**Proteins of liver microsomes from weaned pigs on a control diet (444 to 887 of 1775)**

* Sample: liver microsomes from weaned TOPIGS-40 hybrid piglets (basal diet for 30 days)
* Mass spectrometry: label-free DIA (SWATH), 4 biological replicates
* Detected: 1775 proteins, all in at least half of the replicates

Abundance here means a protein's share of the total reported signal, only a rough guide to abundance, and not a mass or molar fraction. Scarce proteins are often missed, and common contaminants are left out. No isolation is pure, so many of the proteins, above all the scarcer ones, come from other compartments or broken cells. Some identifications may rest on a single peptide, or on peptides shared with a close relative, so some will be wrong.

| Rank | Gene | Protein | Amount (%) | Detected in |
| --- | --- | --- | --- | --- |
| 444 | ARCN1 |  | 0.046 | 4/4 |
| 445 | TMED5 |  | 0.046 | 4/4 |
| 446 | BLVRB |  | 0.046 | 4/4 |
| 447 | AP1G1 |  | 0.046 | 4/4 |
| 448 | SSR1 |  | 0.046 | 4/4 |
| 449 | CALD1 |  | 0.046 | 4/4 |
| 450 | PSMB10 |  | 0.046 | 4/4 |
| 451 | EIF2S1 |  | 0.045 | 4/4 |
| 452 | PFKL |  | 0.045 | 4/4 |
| 453 | PHB1 |  | 0.045 | 4/4 |
| 454 | PSMA5 |  | 0.045 | 4/4 |
| 455 | ETFDH |  | 0.044 | 4/4 |
| 456 | DHRS1 |  | 0.044 | 4/4 |
| 457 | PSMA6 |  | 0.044 | 4/4 |
| 458 | ALDH5A1 |  | 0.044 | 4/4 |
| 459 | PRKCSH |  | 0.044 | 4/4 |
| 460 | VTN |  | 0.044 | 4/4 |
| 461 | ECHDC2 |  | 0.044 | 4/4 |
| 462 | NAPA |  | 0.044 | 4/4 |
| 463 | YWHAZ |  | 0.044 | 4/4 |
| 464 | DYNC1H1 |  | 0.044 | 4/4 |
| 465 | HNRNPD |  | 0.044 | 4/4 |
| 466 | GC |  | 0.044 | 4/4 |
| 467 | RPL22 |  | 0.044 | 4/4 |
| 468 | CYP2C293 | unspecific monooxygenase | 0.043 | 3/4 |
| 469 | HAO2 |  | 0.043 | 4/4 |
| 470 | ITGB1 |  | 0.043 | 4/4 |
| 471 | SDSL |  | 0.043 | 4/4 |
| 472 | DHTKD1 |  | 0.043 | 4/4 |
| 473 | PSME1 |  | 0.043 | 4/4 |
| 474 | NDUFA4 |  | 0.043 | 4/4 |
| 475 | SDHC |  | 0.043 | 4/4 |
| 476 | MAOA |  | 0.042 | 4/4 |
| 477 | LOC100511343 | Platelet glycoprotein 4 | 0.042 | 4/4 |
| 478 | FAAH |  | 0.042 | 4/4 |
| 479 | SAR1A |  | 0.042 | 4/4 |
| 480 | SLC25A6 |  | 0.042 | 4/4 |
| 481 | ALDH8A1 |  | 0.042 | 4/4 |
| 482 | AKR7A2 |  | 0.042 | 4/4 |
| 483 | IQGAP2 |  | 0.042 | 4/4 |
| 484 | PSMD11 |  | 0.042 | 4/4 |
| 485 | YWHAE |  | 0.042 | 4/4 |
| 486 | SLC4A1 |  | 0.041 | 4/4 |
| 487 | EIF3E |  | 0.041 | 4/4 |
| 488 | AHNAK |  | 0.041 | 4/4 |
| 489 | SULT1A3 |  | 0.041 | 4/4 |
| 490 | ACOX1 |  | 0.041 | 4/4 |
| 491 | M6PR |  | 0.041 | 4/4 |
| 492 | KHK |  | 0.041 | 4/4 |
| 493 | ALAD |  | 0.041 | 4/4 |
| 494 | PSMA2 |  | 0.041 | 4/4 |
| 495 | AGXT |  | 0.04 | 4/4 |
| 496 | GBE1 |  | 0.04 | 4/4 |
| 497 | DNAJC3 |  | 0.04 | 4/4 |
| 498 | DHRS3 |  | 0.04 | 4/4 |
| 499 | DDX5 |  | 0.04 | 4/4 |
| 500 | ARF4 |  | 0.04 | 4/4 |
| 501 | VPS26A |  | 0.04 | 4/4 |
| 502 | TUBA8 |  | 0.04 | 4/4 |
| 503 | SHPK |  | 0.039 | 4/4 |
| 504 | SPCS3 |  | 0.039 | 4/4 |
| 505 | SEC22B |  | 0.039 | 4/4 |
| 506 | MYL6 |  | 0.039 | 4/4 |
| 507 | PSMC6 |  | 0.039 | 4/4 |
| 508 | SLC9A3R1 |  | 0.039 | 4/4 |
| 509 | ACADS |  | 0.039 | 4/4 |
| 510 | SLC25A11 |  | 0.039 | 4/4 |
| 511 | OAS2 |  | 0.039 | 4/4 |
| 512 | ACO1 |  | 0.039 | 4/4 |
| 513 | NDUFA10 |  | 0.039 | 4/4 |
| 514 | FGG |  | 0.039 | 4/4 |
| 515 | SLC25A1 |  | 0.039 | 4/4 |
| 516 | IGHM |  | 0.039 | 4/4 |
| 517 | FH |  | 0.039 | 4/4 |
| 518 | NQO2 |  | 0.039 | 4/4 |
| 519 | LOC100513779 | Major facilitator superfamily (MFS) profile domain-containing protein | 0.039 | 4/4 |
| 520 | ATOX1 |  | 0.039 | 4/4 |
| 521 | A2M |  | 0.038 | 4/4 |
| 522 | UQCRC1 |  | 0.038 | 4/4 |
| 523 | GOT1 |  | 0.038 | 4/4 |
| 524 | YWHAG |  | 0.038 | 4/4 |
| 525 | SPTBN1 |  | 0.038 | 4/4 |
| 526 | NCL |  | 0.038 | 4/4 |
| 527 | HSPA1L |  | 0.038 | 4/4 |
| 528 | DBT |  | 0.038 | 4/4 |
| 529 | LBP |  | 0.038 | 4/4 |
| 530 | CFB |  | 0.038 | 4/4 |
| 531 | ABCE1 |  | 0.038 | 4/4 |
| 532 | XPO5 |  | 0.038 | 4/4 |
| 533 | ACAT2 |  | 0.038 | 4/4 |
| 534 | LOC100522130 |  | 0.038 | 4/4 |
| 535 | HNRNPC |  | 0.038 | 4/4 |
| 536 | EIF5A |  | 0.037 | 4/4 |
| 537 | PRPS2 |  | 0.037 | 4/4 |
| 538 | AADAC |  | 0.037 | 4/4 |
| 539 | ADH5 |  | 0.037 | 4/4 |
| 540 | ALDH4A1 |  | 0.037 | 4/4 |
| 541 | ACOT13 |  | 0.037 | 4/4 |
| 542 | GDI2 |  | 0.037 | 4/4 |
| 543 | PSMC1 |  | 0.037 | 4/4 |
| 544 | SEC24A |  | 0.037 | 4/4 |
| 545 | STAB2 |  | 0.037 | 4/4 |
| 546 | SLC25A12 |  | 0.037 | 4/4 |
| 547 | PDZK1 |  | 0.037 | 4/4 |
| 548 | CFH |  | 0.036 | 4/4 |
| 549 | RPS27L |  | 0.036 | 4/4 |
| 550 | LYPLA1 |  | 0.036 | 4/4 |
| 551 | MSN |  | 0.036 | 4/4 |
| 552 | NME3 |  | 0.036 | 4/4 |
| 553 | CYP2C49 |  | 0.036 | 4/4 |
| 554 | DBI |  | 0.036 | 4/4 |
| 555 | ATL2 |  | 0.036 | 4/4 |
| 556 | MTCH2 |  | 0.036 | 4/4 |
| 557 | ECHDC1 |  | 0.036 | 4/4 |
| 558 | FERMT2 |  | 0.036 | 4/4 |
| 559 | CD81 |  | 0.036 | 4/4 |
| 560 | ACAD11 |  | 0.036 | 4/4 |
| 561 | NDRG2 |  | 0.036 | 4/4 |
| 562 | ARHGDIA |  | 0.036 | 4/4 |
| 563 | HBA |  | 0.036 | 4/4 |
| 564 | PSMD6 |  | 0.036 | 4/4 |
| 565 | RCN1 |  | 0.035 | 4/4 |
| 566 | TPI1 |  | 0.035 | 4/4 |
| 567 | SCARB1 |  | 0.035 | 4/4 |
| 568 | GYS2 |  | 0.035 | 4/4 |
| 569 | NDUFV1 |  | 0.035 | 4/4 |
| 570 | PGAM1 |  | 0.035 | 4/4 |
| 571 | RPL31 |  | 0.035 | 4/4 |
| 572 | KRT8 |  | 0.035 | 4/4 |
| 573 | APOB |  | 0.035 | 4/4 |
| 574 | COPE |  | 0.035 | 4/4 |
| 575 | SSR4 |  | 0.035 | 4/4 |
| 576 | HSD17B7 |  | 0.035 | 4/4 |
| 577 | NLN |  | 0.035 | 4/4 |
| 578 | SYNCRIP |  | 0.035 | 4/4 |
| 579 | PCBP1 |  | 0.035 | 4/4 |
| 580 | PCCA |  | 0.035 | 4/4 |
| 581 | ASGR2 |  | 0.035 | 4/4 |
| 582 | GCDH |  | 0.035 | 4/4 |
| 583 | SLC25A13 |  | 0.034 | 4/4 |
| 584 | PTBP1 |  | 0.034 | 4/4 |
| 585 | FADS6 |  | 0.034 | 4/4 |
| 586 | SBDS |  | 0.034 | 4/4 |
| 587 | XDH |  | 0.034 | 4/4 |
| 588 | RDX |  | 0.034 | 4/4 |
| 589 | ABCD3 |  | 0.034 | 4/4 |
| 590 | COL18A1 |  | 0.034 | 4/4 |
| 591 | ARFGEF3 |  | 0.034 | 4/4 |
| 592 | VDAC2 |  | 0.034 | 4/4 |
| 593 | IYD |  | 0.034 | 4/4 |
| 594 | FADS1 |  | 0.034 | 4/4 |
| 595 | CISD1 |  | 0.033 | 4/4 |
| 596 | SERPINH1 |  | 0.033 | 4/4 |
| 597 | PSMB7 |  | 0.033 | 4/4 |
| 598 | TMED10 |  | 0.033 | 4/4 |
| 599 | GLRX |  | 0.033 | 4/4 |
| 600 | AASS |  | 0.033 | 4/4 |
| 601 | DAD1 |  | 0.033 | 4/4 |
| 602 | EIF3F |  | 0.033 | 4/4 |
| 603 | PGD |  | 0.033 | 4/4 |
| 604 | FIS1 |  | 0.033 | 4/4 |
| 605 | EPHX2 |  | 0.033 | 4/4 |
| 606 | NAT8 |  | 0.033 | 4/4 |
| 607 | CNDP2 |  | 0.033 | 4/4 |
| 608 | CLEC4G |  | 0.033 | 4/4 |
| 609 | AGMAT |  | 0.032 | 4/4 |
| 610 | TPP1 |  | 0.032 | 4/4 |
| 611 | PCYOX1 |  | 0.032 | 4/4 |
| 612 | BCAT2 |  | 0.032 | 4/4 |
| 613 | PCBD1 |  | 0.032 | 4/4 |
| 614 | SLC25A20 |  | 0.032 | 4/4 |
| 615 | LIPA |  | 0.032 | 4/4 |
| 616 | ARHGAP1 |  | 0.032 | 4/4 |
| 617 | PSMC2 |  | 0.032 | 4/4 |
| 618 | AKR1C3 |  | 0.032 | 4/4 |
| 619 | CAND1 |  | 0.032 | 4/4 |
| 620 | SEC24C |  | 0.032 | 4/4 |
| 621 | EVA1A |  | 0.032 | 4/4 |
| 622 | ATP6V1A |  | 0.031 | 4/4 |
| 623 | STAT1 |  | 0.031 | 4/4 |
| 624 | RPS23 |  | 0.031 | 4/4 |
| 625 | DNAH2 |  | 0.031 | 4/4 |
| 626 | MRC1 |  | 0.031 | 4/4 |
| 627 | EIF4A1 |  | 0.031 | 4/4 |
| 628 | PKLR |  | 0.031 | 4/4 |
| 629 | TFRC |  | 0.031 | 4/4 |
| 630 | EIF3I |  | 0.031 | 4/4 |
| 631 | UBR4 |  | 0.031 | 4/4 |
| 632 | HNRNPR |  | 0.031 | 4/4 |
| 633 | RAB14 |  | 0.031 | 4/4 |
| 634 | PHYH |  | 0.031 | 4/4 |
| 635 | MX1 |  | 0.031 | 4/4 |
| 636 | SEC61A1 |  | 0.031 | 4/4 |
| 637 | RAD23B |  | 0.031 | 4/4 |
| 638 | TRIM25 |  | 0.031 | 4/4 |
| 639 | GFPT1 |  | 0.031 | 4/4 |
| 640 | ATP5PO |  | 0.031 | 4/4 |
| 641 | PSMD3 |  | 0.031 | 4/4 |
| 642 | DNAJB11 |  | 0.031 | 4/4 |
| 643 | ARF6 |  | 0.031 | 4/4 |
| 644 | CMPK1 |  | 0.031 | 4/4 |
| 645 | PSMB6 |  | 0.031 | 4/4 |
| 646 | MVK |  | 0.031 | 4/4 |
| 647 | PRPSAP2 |  | 0.031 | 4/4 |
| 648 | TXNDC12 |  | 0.031 | 4/4 |
| 649 | COPG1 |  | 0.031 | 4/4 |
| 650 | EDF1 |  | 0.03 | 4/4 |
| 651 | SNX3 |  | 0.03 | 4/4 |
| 652 | EHD3 |  | 0.03 | 4/4 |
| 653 | ATP5ME |  | 0.03 | 4/4 |
| 654 | MVP |  | 0.03 | 4/4 |
| 655 | EEF1G |  | 0.03 | 4/4 |
| 656 | PSMC5 |  | 0.03 | 4/4 |
| 657 | ARL8A |  | 0.03 | 3/4 |
| 658 | H6PD |  | 0.03 | 4/4 |
| 659 | SAG |  | 0.03 | 4/4 |
| 660 | SEC62 |  | 0.03 | 4/4 |
| 661 | DMGDH |  | 0.03 | 4/4 |
| 662 | SLC25A3 |  | 0.03 | 4/4 |
| 663 | ANKRD1 |  | 0.03 | 4/4 |
| 664 | RAB7A |  | 0.03 | 4/4 |
| 665 | RPL24 |  | 0.03 | 4/4 |
| 666 | COX5A |  | 0.03 | 4/4 |
| 667 | SEC24D |  | 0.029 | 4/4 |
| 668 | PRODH2 |  | 0.029 | 4/4 |
| 669 | APMAP |  | 0.029 | 4/4 |
| 670 | UFL1 |  | 0.029 | 4/4 |
| 671 | CMAS |  | 0.029 | 4/4 |
| 672 | ANXA7 |  | 0.029 | 4/4 |
| 673 | SIGLEC1 |  | 0.029 | 4/4 |
| 674 | AMBP |  | 0.029 | 4/4 |
| 675 | VPS35 |  | 0.029 | 4/4 |
| 676 | RAN |  | 0.029 | 4/4 |
| 677 | COX6B |  | 0.029 | 4/4 |
| 678 | SULT1C4 |  | 0.029 | 4/4 |
| 679 | CBS |  | 0.029 | 4/4 |
| 680 | COX7A2 |  | 0.029 | 4/4 |
| 681 | EML5 |  | 0.029 | 4/4 |
| 682 | CYP27A1 |  | 0.029 | 4/4 |
| 683 | INMT |  | 0.029 | 4/4 |
| 684 | CASP7 |  | 0.029 | 4/4 |
| 685 | RETN |  | 0.029 | 4/4 |
| 686 | GPX1 |  | 0.028 | 4/4 |
| 687 | GNB2 |  | 0.028 | 4/4 |
| 688 | AK2 |  | 0.028 | 4/4 |
| 689 | PKM |  | 0.028 | 4/4 |
| 690 | BAIAP2 |  | 0.028 | 4/4 |
| 691 | TXN |  | 0.028 | 4/4 |
| 692 | CLYBL |  | 0.028 | 4/4 |
| 693 | INTS9 |  | 0.028 | 4/4 |
| 694 | DDX39B |  | 0.028 | 4/4 |
| 695 | DHDH |  | 0.028 | 4/4 |
| 696 | LOC100515394 | UDP-glucuronosyltransferase | 0.028 | 4/4 |
| 697 | LMNTD1 |  | 0.028 | 4/4 |
| 698 | HACD3 |  | 0.028 | 4/4 |
| 699 | BDH2 |  | 0.028 | 4/4 |
| 700 | TECR |  | 0.028 | 4/4 |
| 701 | TTC6 |  | 0.028 | 3/4 |
| 702 | GSTA1 |  | 0.028 | 4/4 |
| 703 | LOC100624149 | Eukaryotic translation initiation factor 2 subunit 3 | 0.027 | 4/4 |
| 704 | SRSF1 |  | 0.027 | 4/4 |
| 705 | CLIC4 |  | 0.027 | 4/4 |
| 706 | ECPAS |  | 0.027 | 4/4 |
| 707 | IFI44L |  | 0.027 | 4/4 |
| 708 | RNH1 |  | 0.027 | 4/4 |
| 709 | CDC42 |  | 0.027 | 4/4 |
| 710 | UFM1 |  | 0.027 | 4/4 |
| 711 | MIA3 |  | 0.027 | 4/4 |
| 712 | RPL29 |  | 0.027 | 4/4 |
| 713 | OGDH |  | 0.027 | 4/4 |
| 714 | RPL32 |  | 0.027 | 4/4 |
| 715 | TLN1 |  | 0.027 | 4/4 |
| 716 | ALDOC |  | 0.027 | 4/4 |
| 717 | ACOX2 |  | 0.027 | 4/4 |
| 718 | LRPAP1 |  | 0.027 | 4/4 |
| 719 | ARPC2 |  | 0.027 | 4/4 |
| 720 | PON2 |  | 0.027 | 4/4 |
| 721 | FKBP11 |  | 0.027 | 4/4 |
| 722 | CS |  | 0.027 | 4/4 |
| 723 | DHCR7 |  | 0.026 | 4/4 |
| 724 | EIF6 |  | 0.026 | 4/4 |
| 725 | PSMC3 |  | 0.026 | 4/4 |
| 726 | QARS1 |  | 0.026 | 4/4 |
| 727 | GSN |  | 0.026 | 4/4 |
| 728 | LOC110257738 | Uncharacterized protein | 0.026 | 4/4 |
| 729 | TPM4 |  | 0.026 | 4/4 |
| 730 | LOC100516628 | UDP-glucuronosyltransferase | 0.026 | 4/4 |
| 731 | CA3 |  | 0.026 | 4/4 |
| 732 | VKORC1 |  | 0.026 | 4/4 |
| 733 | YBX1 |  | 0.026 | 4/4 |
| 734 | HPX |  | 0.026 | 4/4 |
| 735 | VAPA |  | 0.026 | 4/4 |
| 736 | EIF2S2 |  | 0.026 | 4/4 |
| 737 | GNAS |  | 0.026 | 4/4 |
| 738 | UQCRC2 |  | 0.026 | 4/4 |
| 739 | SIRPA |  | 0.026 | 4/4 |
| 740 | EIF3J |  | 0.026 | 4/4 |
| 741 | CPOX |  | 0.025 | 4/4 |
| 742 | ATL3 |  | 0.025 | 4/4 |
| 743 | ITGAV |  | 0.025 | 4/4 |
| 744 | ITIH4 |  | 0.025 | 4/4 |
| 745 | GBA3 |  | 0.025 | 4/4 |
| 746 | DNAJB1 |  | 0.025 | 4/4 |
| 747 | PSMD1 |  | 0.025 | 4/4 |
| 748 | NDUFA5 |  | 0.025 | 4/4 |
| 749 | COPB2 |  | 0.025 | 4/4 |
| 750 | HTRA2 |  | 0.025 | 4/4 |
| 751 | CAP1 |  | 0.025 | 4/4 |
| 752 | ECI2 |  | 0.025 | 4/4 |
| 753 | NECTIN2 |  | 0.025 | 4/4 |
| 754 | CERS2 |  | 0.025 | 4/4 |
| 755 | DDX17 |  | 0.025 | 4/4 |
| 756 | GNG10 |  | 0.025 | 4/4 |
| 757 | AHCY |  | 0.025 | 4/4 |
| 758 | CA2 |  | 0.025 | 4/4 |
| 759 | HAO1 |  | 0.025 | 4/4 |
| 760 | TAGLN2 |  | 0.024 | 4/4 |
| 761 | TM9SF4 |  | 0.024 | 4/4 |
| 762 | SNX2 |  | 0.024 | 4/4 |
| 763 | CSDE1 |  | 0.024 | 4/4 |
| 764 | CERS4 |  | 0.024 | 4/4 |
| 765 | CD163 |  | 0.024 | 4/4 |
| 766 | SQLE |  | 0.024 | 4/4 |
| 767 | VDAC1 |  | 0.024 | 4/4 |
| 768 | ACO2 |  | 0.024 | 4/4 |
| 769 | FBP2 |  | 0.024 | 4/4 |
| 770 | EIF3D |  | 0.024 | 4/4 |
| 771 | PTGES3 |  | 0.024 | 4/4 |
| 772 | RTRAF |  | 0.024 | 4/4 |
| 773 | UQCRQ |  | 0.024 | 4/4 |
| 774 | HMOX1 |  | 0.024 | 4/4 |
| 775 | SSR3 |  | 0.024 | 4/4 |
| 776 | USP5 |  | 0.024 | 4/4 |
| 777 | CLUH |  | 0.024 | 4/4 |
| 778 | CKAP4 |  | 0.024 | 4/4 |
| 779 | COPZ1 |  | 0.024 | 4/4 |
| 780 | NIT2 |  | 0.024 | 4/4 |
| 781 | FLNB |  | 0.024 | 4/4 |
| 782 | DDX1 |  | 0.024 | 4/4 |
| 783 | SPTAN1 |  | 0.024 | 4/4 |
| 784 | MMUT |  | 0.024 | 4/4 |
| 785 | GALK1 |  | 0.024 | 4/4 |
| 786 | LOC100519130 | N-fatty-acyl-amino acid synthase/hydrolase PM20D1 | 0.024 | 4/4 |
| 787 | AIFM1 |  | 0.023 | 4/4 |
| 788 | CSTB |  | 0.023 | 4/4 |
| 789 | GCAT |  | 0.023 | 4/4 |
| 790 | GLYCTK |  | 0.023 | 4/4 |
| 791 | ANXA4 |  | 0.023 | 4/4 |
| 792 | ARSD |  | 0.023 | 4/4 |
| 793 | SACM1L |  | 0.023 | 4/4 |
| 794 | APOC2 |  | 0.023 | 4/4 |
| 795 | UROC1 |  | 0.023 | 4/4 |
| 796 | HNRNPM |  | 0.023 | 4/4 |
| 797 | NDUFB3 |  | 0.023 | 4/4 |
| 798 | HNRNPAB |  | 0.023 | 4/4 |
| 799 | AUH |  | 0.023 | 4/4 |
| 800 | ACSM2B |  | 0.023 | 4/4 |
| 801 | PTGR3 |  | 0.023 | 4/4 |
| 802 | PSMA3 |  | 0.023 | 4/4 |
| 803 | PAICS |  | 0.023 | 4/4 |
| 804 | GPD1L |  | 0.023 | 4/4 |
| 805 | GIMAP4 |  | 0.023 | 4/4 |
| 806 | CPT1A |  | 0.023 | 4/4 |
| 807 | CYP8B1 |  | 0.023 | 4/4 |
| 808 | PRKAR2A |  | 0.023 | 3/4 |
| 809 | ACTR3 |  | 0.023 | 4/4 |
| 810 | SEC11A |  | 0.023 | 4/4 |
| 811 | GET3 |  | 0.023 | 4/4 |
| 812 | SRSF3 |  | 0.023 | 4/4 |
| 813 | HNRNPF |  | 0.022 | 4/4 |
| 814 | MYL12A |  | 0.022 | 4/4 |
| 815 | ABCC2 |  | 0.022 | 4/4 |
| 816 | VPS29 |  | 0.022 | 4/4 |
| 817 | ACOT6 |  | 0.022 | 4/4 |
| 818 | C15H2orf72 |  | 0.022 | 4/4 |
| 819 | EIF2B3 |  | 0.022 | 4/4 |
| 820 | SULT2A1 |  | 0.022 | 4/4 |
| 821 | GRK2 |  | 0.022 | 4/4 |
| 822 | SDF2L1 |  | 0.022 | 4/4 |
| 823 | ERLIN2 |  | 0.022 | 4/4 |
| 824 | CORO1B |  | 0.022 | 4/4 |
| 825 | MAN2A1 |  | 0.022 | 4/4 |
| 826 | ACTR1A |  | 0.022 | 4/4 |
| 827 | NMI |  | 0.022 | 4/4 |
| 828 | PHB2 |  | 0.022 | 4/4 |
| 829 | GCKR |  | 0.022 | 4/4 |
| 830 | DARS1 |  | 0.022 | 4/4 |
| 831 | ACACA |  | 0.022 | 4/4 |
| 832 | SEC13 |  | 0.022 | 4/4 |
| 833 | LAMB1 |  | 0.022 | 4/4 |
| 834 | ACAD9 |  | 0.022 | 4/4 |
| 835 | PLA2G12B |  | 0.022 | 4/4 |
| 836 | LOC110255331 | Acyl-CoA thioester hydrolase/bile acid-CoA amino acid N-acetyltransferase domain-containing protein | 0.022 | 4/4 |
| 837 | TM9SF3 |  | 0.022 | 4/4 |
| 838 | VAPB |  | 0.022 | 4/4 |
| 839 | LOC100153094 | glutathione transferase | 0.022 | 4/4 |
| 840 | STT3A |  | 0.022 | 4/4 |
| 841 | AFP |  | 0.022 | 3/4 |
| 842 | PEMT |  | 0.022 | 4/4 |
| 843 | SOD2 |  | 0.022 | 4/4 |
| 844 | RANBP2 |  | 0.022 | 4/4 |
| 845 | MCFD2 |  | 0.022 | 4/4 |
| 846 | LOC110257570 | TRPM8 channel-associated factor 2-like | 0.021 | 4/4 |
| 847 | RDH11 |  | 0.021 | 4/4 |
| 848 | LOC396685 | Serpin A3-8 | 0.021 | 4/4 |
| 849 | BPHL |  | 0.021 | 4/4 |
| 850 | AS3MT |  | 0.021 | 4/4 |
| 851 | KARS1 |  | 0.021 | 4/4 |
| 852 | BCKDHA |  | 0.021 | 4/4 |
| 853 | CYP1A1 |  | 0.021 | 4/4 |
| 854 | SRPRB |  | 0.021 | 4/4 |
| 855 | ALDH16A1 |  | 0.021 | 4/4 |
| 856 | PSMD7 |  | 0.021 | 4/4 |
| 857 | PECR |  | 0.021 | 4/4 |
| 858 | ISG15 |  | 0.021 | 4/4 |
| 859 | NDUFS3 |  | 0.021 | 4/4 |
| 860 | GCN1 |  | 0.021 | 4/4 |
| 861 | ATP6V1B2 |  | 0.021 | 4/4 |
| 862 | EIF3K |  | 0.021 | 4/4 |
| 863 | FN1 |  | 0.021 | 4/4 |
| 864 | NDUFB10 |  | 0.021 | 4/4 |
| 865 | NDUFS1 |  | 0.021 | 4/4 |
| 866 | LSM8 |  | 0.021 | 4/4 |
| 867 | PSMB4 |  | 0.021 | 4/4 |
| 868 | COL9A1 |  | 0.021 | 4/4 |
| 869 | VCL |  | 0.02 | 4/4 |
| 870 | SRI |  | 0.02 | 4/4 |
| 871 | ESD |  | 0.02 | 4/4 |
| 872 | ELAVL1 |  | 0.02 | 4/4 |
| 873 | GMDS |  | 0.02 | 4/4 |
| 874 | ATP6V1E1 |  | 0.02 | 4/4 |
| 875 | ANXA11 |  | 0.02 | 4/4 |
| 876 | ATP5PB |  | 0.02 | 4/4 |
| 877 | AGMO |  | 0.02 | 4/4 |
| 878 | GNB1 |  | 0.02 | 4/4 |
| 879 | COX5B |  | 0.02 | 4/4 |
| 880 | SEPTIN9 |  | 0.02 | 4/4 |
| 881 | SRSF2 |  | 0.02 | 4/4 |
| 882 | HIBADH |  | 0.02 | 4/4 |
| 883 | BCKDHB |  | 0.02 | 4/4 |
| 884 | KMO |  | 0.02 | 4/4 |
| 885 | ITIH1 |  | 0.02 | 4/4 |
| 886 | GAS2 |  | 0.02 | 4/4 |
| 887 | PTGR2 |  | 0.02 | 4/4 |